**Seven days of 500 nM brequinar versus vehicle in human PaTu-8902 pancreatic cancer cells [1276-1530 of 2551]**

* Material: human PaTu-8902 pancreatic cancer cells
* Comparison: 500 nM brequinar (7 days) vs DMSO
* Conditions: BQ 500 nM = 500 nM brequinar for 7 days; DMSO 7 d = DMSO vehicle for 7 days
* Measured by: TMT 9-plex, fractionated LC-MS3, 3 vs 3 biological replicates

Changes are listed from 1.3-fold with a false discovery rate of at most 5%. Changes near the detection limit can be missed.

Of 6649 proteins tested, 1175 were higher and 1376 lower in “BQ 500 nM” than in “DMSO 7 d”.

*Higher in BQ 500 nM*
* CYB5R3 — 1.5-fold, 3/3 agree
* NUMBL — 1.5-fold, 3/3 agree
* BORCS6 — 1.5-fold, 3/3 agree
* AGTRAP — 1.5-fold, 3/3 agree
* LAMP1 — 1.5-fold, 3/3 agree
* RUFY2 — 1.5-fold, 3/3 agree
* IDH3B — 1.5-fold, 3/3 agree
* CBR3 — 1.5-fold, 3/3 agree
* PTPN9 — 1.5-fold, 3/3 agree
* GINS3 — 1.5-fold, 3/3 agree
* CHMP6 — 1.5-fold, 3/3 agree
* VGLL1 — 1.5-fold, 3/3 agree
* QPCTL — 1.5-fold, 3/3 agree
* MTIF3 — 1.5-fold, 3/3 agree
* ZDHHC13 — 1.5-fold, 3/3 agree
* UNC93B1 — 1.5-fold, 3/3 agree
* NFKB2 — 1.5-fold, 3/3 agree
* HACD2 — 1.5-fold, 3/3 agree
* NUDT8 — 1.5-fold, 3/3 agree
* SLC35A1 — 1.5-fold, 3/3 agree
* MISP — 1.5-fold, 3/3 agree
* LUC7L — 1.5-fold, 3/3 agree
* ATP6V0A2 — 1.5-fold, 3/3 agree
* HM13 — 1.5-fold, 3/3 agree
* DGAT1 — 1.5-fold, 3/3 agree
* ST3GAL4 — 1.5-fold, 3/3 agree
* MCU — 1.5-fold, 3/3 agree
* SCLY — 1.5-fold, 3/3 agree
* ADCY9 — 1.5-fold, 3/3 agree
* KIAA1217 — 1.5-fold, 3/3 agree
* UQCRB — 1.5-fold, 3/3 agree
* SVIL — 1.5-fold, 3/3 agree
* EI24 — 1.5-fold, 3/3 agree
* FUCA1 — 1.5-fold, 3/3 agree
* HSPA2 — 1.5-fold, 3/3 agree
* GOLGA4 — 1.5-fold, 3/3 agree
* BCL2L12 — 1.5-fold, 3/3 agree
* ACOT13 — 1.5-fold, 3/3 agree
* PPT1 — 1.5-fold, 3/3 agree
* CLK4 — 1.5-fold, 3/3 agree
* FGFBP1 — 1.5-fold, 3/3 agree
* PPP1R9B — 1.5-fold, 3/3 agree
* STX8 — 1.5-fold, 3/3 agree
* RAB8B — 1.5-fold, 3/3 agree
* NIPSNAP1 — 1.5-fold, 3/3 agree
* ZNF593 — 1.5-fold, 3/3 agree
* SORBS2 — 1.5-fold, 3/3 agree
* RMI1 — 1.5-fold, 3/3 agree
* CAPG — 1.5-fold, 3/3 agree
* NPTN — 1.5-fold, 3/3 agree
* MAFG — 1.5-fold, 3/3 agree
* CTNNA1 — 1.5-fold, 3/3 agree
* PNPLA6 — 1.5-fold, 3/3 agree
* SDHB — 1.5-fold, 3/3 agree
* DNAJC11 — 1.5-fold, 3/3 agree
* METTL8 — 1.4-fold, 3/3 agree
* BARD1 — 1.4-fold, 3/3 agree
* SCP2 — 1.4-fold, 3/3 agree
* FAHD2A — 1.4-fold, 3/3 agree
* CHN1 — 1.4-fold, 3/3 agree
* BMP2K — 1.4-fold, 3/3 agree
* LCLAT1 — 1.4-fold, 3/3 agree
* TPST2 — 1.4-fold, 3/3 agree
* CTNND1 — 1.4-fold, 3/3 agree
* PREB — 1.4-fold, 3/3 agree
* ABCC4 — 1.4-fold, 3/3 agree
* PSAP — 1.4-fold, 3/3 agree
* SLC25A24 — 1.4-fold, 3/3 agree
* SPINDOC — 1.4-fold, 3/3 agree
* CNP — 1.4-fold, 3/3 agree
* GALNT11 — 1.4-fold, 3/3 agree
* RAB3D — 1.4-fold, 3/3 agree
* MRPL41 — 1.4-fold, 3/3 agree
* POLG — 1.4-fold, 3/3 agree
* SDC4 — 1.4-fold, 3/3 agree
* SLC26A2 — 1.4-fold, 3/3 agree
* MRPS6 — 1.4-fold, 3/3 agree
* SLC44A2 — 1.4-fold, 3/3 agree
* TTC17 — 1.4-fold, 3/3 agree
* TRIM21 — 1.4-fold, 3/3 agree
* NDUFV1 — 1.4-fold, 3/3 agree
* L2HGDH — 1.4-fold, 3/3 agree
* CLSPN — 1.4-fold, 3/3 agree
* ITPR1 — 1.4-fold, 3/3 agree
* NADK2 — 1.4-fold, 3/3 agree
* RAB5A — 1.4-fold, 3/3 agree
* VKORC1 — 1.4-fold, 3/3 agree
* PALM — 1.4-fold, 3/3 agree
* GFM2 — 1.4-fold, 3/3 agree
* EPHX1 — 1.4-fold, 3/3 agree
* DGKE — 1.4-fold, 3/3 agree
* METTL14 — 1.4-fold, 3/3 agree
* NT5C3A — 1.4-fold, 3/3 agree
* COQ8A — 1.4-fold, 3/3 agree
* PRNP — 1.4-fold, 3/3 agree
* RECQL — 1.4-fold, 3/3 agree
* IDH3G — 1.4-fold, 3/3 agree
* ST14 — 1.4-fold, 3/3 agree
* ADAT1 — 1.4-fold, 3/3 agree
* SCPEP1 — 1.4-fold, 3/3 agree
* ABCD3 — 1.4-fold, 3/3 agree
* GNA15 — 1.4-fold, 3/3 agree
* STX4 — 1.4-fold, 3/3 agree
* BAK1 — 1.4-fold, 3/3 agree
* RMND1 — 1.4-fold, 3/3 agree
* PRC1 — 1.4-fold, 3/3 agree
* GOT2 — 1.4-fold, 3/3 agree
* APOO — 1.4-fold, 3/3 agree
* IQCE — 1.4-fold, 3/3 agree
* MTFR1 — 1.4-fold, 3/3 agree
* GLE1 — 1.4-fold, 3/3 agree
* IKBIP — 1.4-fold, 3/3 agree
* C16orf87 — 1.4-fold, 3/3 agree
* BOLA3 — 1.4-fold, 3/3 agree
* AKAP1 — 1.4-fold, 3/3 agree
* ICMT — 1.4-fold, 3/3 agree
* FAS — 1.4-fold, 3/3 agree
* COQ9 — 1.4-fold, 3/3 agree
* UQCC4 — 1.4-fold, 3/3 agree
* COA6 — 1.4-fold, 3/3 agree
* RPA2 — 1.4-fold, 3/3 agree
* AKAP8L — 1.4-fold, 3/3 agree
* FAM20B — 1.4-fold, 3/3 agree
* PPOX — 1.4-fold, 3/3 agree
* EPPK1 — 1.4-fold, 3/3 agree
* TMEM39B — 1.4-fold, 3/3 agree
* NDUFAF2 — 1.4-fold, 3/3 agree
* JOSD1 — 1.4-fold, 3/3 agree

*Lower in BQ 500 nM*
* RPS3A — 1.5-fold, 3/3 agree
* PGLS — 1.5-fold, 3/3 agree
* NUCKS1 — 1.5-fold, 3/3 agree
* PRPSAP2 — 1.5-fold, 3/3 agree
* H2BC26 — 1.5-fold, 3/3 agree
* NME7 — 1.5-fold, 3/3 agree
* PEBP1 — 1.5-fold, 3/3 agree
* SOS1 — 1.5-fold, 3/3 agree
* OMA1 — 1.5-fold, 3/3 agree
* ZNF814 — 1.5-fold, 3/3 agree
* CCDC88C — 1.5-fold, 3/3 agree
* RPL3 — 1.5-fold, 3/3 agree
* MYO10 — 1.5-fold, 3/3 agree
* ESF1 — 1.5-fold, 3/3 agree
* MAP2K4 — 1.5-fold, 3/3 agree
* PAWR — 1.5-fold, 3/3 agree
* ACVR1 — 1.5-fold, 3/3 agree
* EIF4E2 — 1.5-fold, 3/3 agree
* TXNDC9 — 1.5-fold, 3/3 agree
* MAPKAP1 — 1.5-fold, 3/3 agree
* FASTKD2 — 1.5-fold, 3/3 agree
* HOXB6 — 1.5-fold, 3/3 agree
* HAUS4 — 1.5-fold, 3/3 agree
* CNDP2 — 1.5-fold, 3/3 agree
* TBCE — 1.5-fold, 3/3 agree
* IPO7 — 1.5-fold, 3/3 agree
* TOX4 — 1.5-fold, 3/3 agree
* ILRUN — 1.5-fold, 3/3 agree
* PTCD2 — 1.5-fold, 3/3 agree
* ARAP3 — 1.5-fold, 3/3 agree
* GIGYF2 — 1.5-fold, 3/3 agree
* FNIP1 — 1.5-fold, 3/3 agree
* MAP2K1 — 1.5-fold, 3/3 agree
* WDR62 — 1.5-fold, 3/3 agree
* IQGAP3 — 1.5-fold, 3/3 agree
* CCDC25 — 1.5-fold, 3/3 agree
* FADD — 1.5-fold, 3/3 agree
* GAPVD1 — 1.5-fold, 3/3 agree
* AP3B1 — 1.5-fold, 3/3 agree
* EIF2B2 — 1.5-fold, 3/3 agree
* PDP2 — 1.5-fold, 3/3 agree
* STARD13 — 1.5-fold, 3/3 agree
* CCDC22 — 1.5-fold, 3/3 agree
* BZW1 — 1.5-fold, 3/3 agree
* RDX — 1.5-fold, 3/3 agree
* CTTNBP2NL — 1.5-fold, 3/3 agree
* MRPL12 — 1.5-fold, 3/3 agree
* RPS19 — 1.5-fold, 3/3 agree
* IPO11 — 1.5-fold, 3/3 agree
* AHCY — 1.5-fold, 3/3 agree
* HEBP2 — 1.5-fold, 3/3 agree
* RRS1 — 1.5-fold, 3/3 agree
* NSUN5 — 1.5-fold, 3/3 agree
* PAICS — 1.5-fold, 3/3 agree
* PTK2 — 1.5-fold, 3/3 agree
* AKTIP — 1.5-fold, 3/3 agree
* FNTA — 1.5-fold, 3/3 agree
* FARS2 — 1.5-fold, 3/3 agree
* LSS — 1.5-fold, 3/3 agree
* HPRT1 — 1.5-fold, 3/3 agree
* SEMA4D — 1.5-fold, 3/3 agree
* DIAPH2 — 1.5-fold, 3/3 agree
* HARS1 — 1.5-fold, 3/3 agree
* NUFIP2 — 1.5-fold, 3/3 agree
* GSTT1 — 1.5-fold, 3/3 agree
* CLIC4 — 1.5-fold, 3/3 agree
* RPL34 — 1.5-fold, 3/3 agree
* GTPBP4 — 1.5-fold, 3/3 agree
* FOXO3 — 1.5-fold, 3/3 agree
* SEC23B — 1.5-fold, 3/3 agree
* DCTN1 — 1.5-fold, 3/3 agree
* DYNC1LI1 — 1.5-fold, 3/3 agree
* NDFIP1 — 1.5-fold, 3/3 agree
* HOOK2 — 1.5-fold, 3/3 agree
* KIAA1143 — 1.5-fold, 3/3 agree
* MPG — 1.5-fold, 3/3 agree
* CDC42BPB — 1.5-fold, 3/3 agree
* PSMG1 — 1.5-fold, 3/3 agree
* TRMT112 — 1.5-fold, 3/3 agree
* RPLP2 — 1.5-fold, 3/3 agree
* RACK1 — 1.5-fold, 3/3 agree
* LRP5 — 1.5-fold, 3/3 agree
* PPP1R13L — 1.5-fold, 3/3 agree
* PRKAA1 — 1.5-fold, 3/3 agree
* CETN3 — 1.5-fold, 3/3 agree
* RICTOR — 1.5-fold, 3/3 agree
* RPF2 — 1.5-fold, 3/3 agree
* LTN1 — 1.5-fold, 3/3 agree
* POLR1D — 1.5-fold, 3/3 agree
* PCSK9 — 1.5-fold, 3/3 agree
* TOB2 — 1.5-fold, 3/3 agree
* KARS1 — 1.5-fold, 3/3 agree
* ARMC6 — 1.5-fold, 3/3 agree
* YWHAZ — 1.5-fold, 3/3 agree
* CNN3 — 1.5-fold, 3/3 agree
* DIAPH3 — 1.5-fold, 3/3 agree
* DCTN3 — 1.5-fold, 3/3 agree
* ILK — 1.5-fold, 3/3 agree
* DDX19B — 1.5-fold, 3/3 agree
* TRAPPC2L — 1.5-fold, 3/3 agree
* RSL24D1 — 1.5-fold, 3/3 agree
* PPP1R10 — 1.5-fold, 3/3 agree
* PARP4 — 1.5-fold, 3/3 agree
* CARM1 — 1.5-fold, 3/3 agree
* UBE2K — 1.5-fold, 3/3 agree
* UBE2R2 — 1.5-fold, 3/3 agree
* SDCCAG8 — 1.5-fold, 3/3 agree
* MCRIP2 — 1.5-fold, 3/3 agree
* CHMP4C — 1.5-fold, 3/3 agree
* HOXD9 — 1.5-fold, 3/3 agree
* AKT2 — 1.5-fold, 3/3 agree
* MAPKAPK2 — 1.5-fold, 3/3 agree
* ABL1 — 1.5-fold, 3/3 agree
* HDLBP — 1.5-fold, 3/3 agree
* BOP1 — 1.5-fold, 3/3 agree
* SMG5 — 1.5-fold, 3/3 agree
* XPC — 1.5-fold, 3/3 agree
* EHBP1 — 1.5-fold, 3/3 agree
* GIT1 — 1.5-fold, 3/3 agree
* EIF2B4 — 1.5-fold, 3/3 agree
* TUBGCP2 — 1.5-fold, 3/3 agree
* TMX2 — 1.5-fold, 3/3 agree
* SLC1A5 — 1.5-fold, 3/3 agree
* PPA1 — 1.5-fold, 3/3 agree
* UBL5 — 1.5-fold, 3/3 agree
* RPLP0 — 1.5-fold, 3/3 agree
* TINAGL1 — 1.5-fold, 3/3 agree